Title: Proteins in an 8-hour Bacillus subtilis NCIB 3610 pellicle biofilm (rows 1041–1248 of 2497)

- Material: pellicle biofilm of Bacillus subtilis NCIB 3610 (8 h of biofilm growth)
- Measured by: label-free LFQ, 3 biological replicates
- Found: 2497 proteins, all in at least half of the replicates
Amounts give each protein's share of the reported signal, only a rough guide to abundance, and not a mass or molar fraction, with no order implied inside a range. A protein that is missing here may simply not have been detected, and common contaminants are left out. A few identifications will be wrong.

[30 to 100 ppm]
- ATP-dependent helicase/deoxyribonuclease subunit B (addB)
- Acetolactate synthase (alsS)
- Oligopeptide transport system permease protein AppB (appB)
- 3-dehydroquinate dehydratase (aroD)
- ATP synthase subunit c (atpE)
- Dihydroanticapsin 7-dehydrogenase (bacC)
- Transaminase BacF (bacF)
- Branched-chain amino acid permease BcaP (bcaP)
- Aryl-phospho-beta-D-glucosidase BglH (bglH)
- 8-amino-7-oxononanoate synthase 2 (bioF)
- Cadmium, zinc and cobalt-transporting ATPase (cadA)
- CdaA regulatory protein CdaR (cdaR)
- Cytidine deaminase (cdd)
- Protein-glutamate methylesterase/protein-glutamine glutaminase (cheB)
- Citrate synthase 1 (citA)
- HPr-like protein Crh (crh)
- Bifunctional cytochrome P450/NADPH--P450 reductase 2 (cypB)
- Fatty-acid peroxygenase (cypC)
- Serine acetyltransferase (cysE)
- Diacylglycerol kinase (dagK)
- ATP-dependent RNA helicase DbpA (dbpA)
- Deoxyadenosine/deoxycytidine kinase (dck)
- 3'-5' exonuclease DinG (dinG)
- DNA primase (dnaG)
- Replicative helicase loader DnaI (dnaI)
- DNA methyltransferase A (dnmA)
- Probable D-serine dehydratase (dsdA)
- Energy-coupling factor transporter ATP-binding protein EcfA2 (ecfAB)
- ABC-type transporter ATP-binding protein EcsA (ecsA)
- Deferrochelatase (efeB)
- Iron permease EfeU (efeU)
- Electron transfer flavoprotein subunit beta (etfB)
- Probable enoyl-CoA hydratase (fadB)
- Probable acyl-CoA dehydrogenase (fadE)
- Probable 2,4-dienoyl-CoA reductase [(2E)-enoyl-CoA-producing] (fadH)
- Flagellar hook-associated protein 1 (flgK)
- Flagellar hook-associated protein 3 (flgL)
- Flagellum-specific ATP synthase (fliI)
- Flagellar protein FliL (fliL)
- Dihydrofolate synthase/folylpolyglutamate synthase (folC)
- 2-amino-4-hydroxy-6-hydroxymethyldihydropteridine pyrophosphokinase (folK)
- HTH-type transcriptional regulator GlnR (glnR)
- Glycerol uptake facilitator protein (glpF)
- Proton/sodium-glutamate symport protein (gltT)
- Maltose-6'-phosphate glucosidase (glvA)
- Gluconokinase (gntK)
- Oxygen-independent coproporphyrinogen-III oxidase-like protein HemZ (hemZ)
- Heptaprenyl diphosphate synthase component 1 (hepS)
- Heme-degrading monooxygenase HmoA (hmoA)
- Flavohemoprotein (hmp)
- HTH-type transcriptional regulator ImmR (immR)
- 3D-(3,5/4)-trihydroxycyclohexane-1,2-dione hydrolase (iolD)
- Protein IolH (iolH)
- HTH-type transcriptional regulator IolR (iolR)
- scyllo-inositol 2-dehydrogenase (NAD(+)) (iolX)
- Putative cysteine desulfurase IscS 1 (iscS1)
- Major intracellular serine protease (isp)
- Farnesyl diphosphate synthase (ispA)
- 2-C-methyl-D-erythritol 2,4-cyclodiphosphate synthase (ispF)
- Sporulation kinase E (kinE)
- HTH-type transcriptional regulator KipR (kipR)
- Peptidoglycan endopeptidase LytF (lytF)
- Sensory transduction protein LytT (lytT)
- Transcriptional regulatory protein MalR (malR)
- Alpha-galactosidase (melA)
- 2-succinyl-5-enolpyruvyl-6-hydroxy-3-cyclohexene-1-carboxylate synthase (menD)
- Isochorismate synthase MenF (menF)
- Demethylmenaquinone methyltransferase (menG)
- Methylglyoxal synthase (mgsA)
- Magnesium transporter MgtE (mgtE)
- Membrane protein insertase MisCA (misCA)
- Motility protein A (motA)
- Motility protein B (motB)
- Oligosaccharides import ATP-binding protein MsmX (msmX)
- DNA mismatch repair protein MutS (mutS)
- Transcription repressor NadR (nadR)
- Assimilatory nitrite reductase [NAD(P)H] small subunit (nasE)
- Endoribonuclease EndoA (ndoA)
- Nitric oxide synthase oxygenase (nos)
- 3-oxo-glucose-6-phosphate:glutamate aminotransferase (ntdA)
- Guanosine import ATP-binding protein NupO (nupO)
- Organic hydroperoxide resistance protein OhrA (ohrA)
- Aspartate 1-decarboxylase (panD)
- Penicillin-binding protein 2A (pbpA)
- Peroxide operon regulator (perR)
- Prephenate dehydratase (pheA)
- Polyketide biosynthesis protein PksE (pksE)
- Serine/threonine-protein kinase PrkC (prkC)
- Menaquinol:cytochrome c reductase iron-sulfur subunit (qcrA)
- DNA repair protein RadA (radA)
- Response regulator aspartate phosphatase A (rapA)
- DNA repair protein RecN (recN)
- Sensor histidine kinase ResE (resE)
- Redox-sensing transcriptional repressor Rex (rex)
- Putative [ribosomal protein bS18]-alanine N-acetyltransferase (rimI)
- Large ribosomal subunit protein bL31B (rpmE2)
- Large ribosomal subunit protein bL34 (rpmH)
- Small ribosomal subunit protein bS20 (rpsT)
- Phosphoserine phosphatase RsbU (rsbU)
- Phosphoserine phosphatase RsbX (rsbX)
- Ribosomal RNA small subunit methyltransferase A (rsmA)
- Ribosomal RNA small subunit methyltransferase E (rsmE)
- Protein translocase subunit SecY (secY)
- RNA polymerase sigma-H factor (sigH)
- HTH-type transcriptional regulator SinR (sinR)
- Signal peptidase I T (sipT)
- Precorrin-2 dehydrogenase (sirC)
- Dihydropteroate synthase (sul)
- Uroporphyrinogen-III C-methyltransferase (sumT)
- Teichoic acids export ATP-binding protein TagH (tagH)
- Thiamine-phosphate synthase (thiE)
- Probable tRNA sulfurtransferase (thiI)
- Threonine--tRNA ligase 2 (thrZ)
- Thymidylate synthase 1 (thyA1)
- tRNA hydroxylation protein P2 (trhP2)
- N-(5'-phosphoribosyl)anthranilate isomerase (trpF)
- tRNA N6-adenosine threonylcarbamoyltransferase (tsaD)
- tRNA threonylcarbamoyladenosine biosynthesis protein TsaE (tsaE)
- Urease subunit gamma (ureA)
- Urease subunit beta (ureB)
- UvrABC system protein C (uvrC)
- Probable cell division protein WhiA (whiA)
- Exodeoxyribonuclease 7 large subunit (xseA)
- Exodeoxyribonuclease 7 small subunit (xseB)
- Stage 0 sporulation protein YaaT (yaaT)
- Uncharacterized protein YbxB (ybxB)
- Uncharacterized oxidoreductase YccK (yccK)
- Uncharacterized protein YceG (yceG)
- Uncharacterized methyltransferase YcgJ (ycgJ)
- Uncharacterized protein YczJ (yczJ)
- Putative ribosomal N-acetyltransferase YdaF (ydaF)
- Uncharacterized protein YdhJ (ydhJ)
- Uncharacterized protein YdjN (ydjN)
- Uncharacterized protein YeaC (yeaC)
- Uncharacterized HTH-type transcriptional regulator YerO (yerO)
- Uncharacterized N-acetyltransferase YesJ (yesJ)
- Uncharacterized protein YetH (yetH)
- Uncharacterized protein YfjC (yfjC)
- Uncharacterized protein YflH (yflH)
- Nucleoside triphosphate/diphosphate phosphatase (ygaC)
- Uncharacterized protein YgxB (ygxB)
- Uncharacterized ABC transporter ATP-binding protein YhaQ (yhaQ)
- Uncharacterized ABC transporter ATP-binding protein YhcH (yhcH)
- Uncharacterized oxidoreductase YhdF (yhdF)
- Uncharacterized protein YhfF (yhfF)
- Putative acetyl-CoA C-acetyltransferase YhfS (yhfS)
- Uncharacterized protein YhgE (yhgE)
- Uncharacterized protein YisT (yisT)
- Uncharacterized N-acetyltransferase YitI (yitI)
- Uncharacterized protein YitL (yitL)
- Fe-S protein maturation auxiliary factor YitW (yitW)
- GTP pyrophosphokinase YjbM (yjbM)
- NDP-glycosyltransferase YjiC (yjiC)
- Uncharacterized protein YkgA (ykgA)
- Uncharacterized oxidoreductase YkpB (ykpB)
- Uncharacterized protein YkrK (ykrK)
- Uncharacterized HTH-type transcriptional regulator YkuM (ykuM)
- Uncharacterized N-acetyltransferase YlbP (ylbP)
- Endoribonuclease YloC (yloC)
- Uncharacterized HTH-type transcriptional regulator YmfC (ymfC)
- Uncharacterized protein YnbB (ynbB)
- Deoxyuridine 5'-triphosphate nucleotidohydrolase YncF (yncF)
- Uncharacterized membrane protein YobI (yobI)
- Uncharacterized protein YobJ (yobJ)
- Toxin YobL (yobL)
- HTH-type transcriptional regulator YodB (yodB)
- Uncharacterized symporter YodF (yodF)
- Uncharacterized protein YojF (yojF)
- Uncharacterized UDP-glucosyltransferase YojK (yojK)
- Uncharacterized protein YojN (yojN)
- SPbeta prophage-derived endonuclease YokF (yokF)
- Toxin YokI (yokI)
- SPbeta prophage-derived uncharacterized lipoprotein YonS (yonS)
- Stress response protein SCP1 (yorD)
- Uncharacterized HTH-type transcriptional regulator YpoP (ypoP)
- Uncharacterized ATP-dependent helicase YprA (yprA)
- Uncharacterized protein YpuA (ypuA)
- Bis(5'-nucleosyl)-tetraphosphatase, symmetrical (yqeK)
- Uncharacterized protein YqiK (yqiK)
- Uncharacterized protein YqjN (yqjN)
- Uncharacterized membrane protein YrrS (yrrS)
- Uncharacterized protein YtfP (ytfP)
- Uncharacterized protein YtoI (ytoI)
- UPF0354 protein YtpQ (ytpQ)
- ABC transporter ATP-binding protein YtrE (ytrE)
- UPF0047 protein YugU (yugU)
- Uncharacterized metallophosphoesterase YunD (yunD)
- Uncharacterized protein YurQ (yurQ)
- Uncharacterized protein YurT (yurT)
- Probable siderophore transport system ATP-binding protein YusV (yusV)
- Uncharacterized protein YvbT (yvbT)
- Uncharacterized Nudix hydrolase YvcI (yvcI)
- Transcriptional regulatory protein YvrH (yvrH)
- Uncharacterized protein YvyC (yvyC)
- IMPACT family member YvyE (yvyE)
- Putative ribosomal RNA large subunit methyltransferase YwbD (ywbD)
- Uncharacterized HTH-type transcriptional regulator YwbI (ywbI)
- Uncharacterized protein YwdI (ywdI)
- Uncharacterized protein YwfO (ywfO)
- Uncharacterized ABC transporter ATP-binding protein YwjA (ywjA)
- UPF0340 protein YwlG (ywlG)
- Putative phosphinothricin acetyltransferase YwnH (ywnH)
- Uncharacterized protein YwpF (ywpF)
- Phosphatase YwpJ (ywpJ)
- Protein YwqH (ywqH)
- Uncharacterized protein YxbB (yxbB)
- High-affinity zinc uptake system protein ZnuA (znuA)
- Zinc-specific metallo-regulatory protein (zur)